== CUX1 Homeobox protein cut-like in Bos taurus ==

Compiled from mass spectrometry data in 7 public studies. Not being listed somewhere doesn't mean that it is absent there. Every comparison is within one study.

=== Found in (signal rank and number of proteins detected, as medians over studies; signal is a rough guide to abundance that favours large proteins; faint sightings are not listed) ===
testis: rank 1600 of 4400 (1 study)
submandibular gland: rank 1900 of 3100 (1 study)
MDBK cells: rank 2000 of 3100 (1 study)
MDBK cells (Bos taurus with Caprine alphaherpesvirus 1): rank 2100 of 3100 (1 study)
granulosa cells: rank 2500 of 4100 (1 study)
myoblasts: rank 2800 of 4800 (1 study)
anterior pituitary: rank 2600 of 3800 (1 study)
kidney: rank 3600 of 5200 (1 study)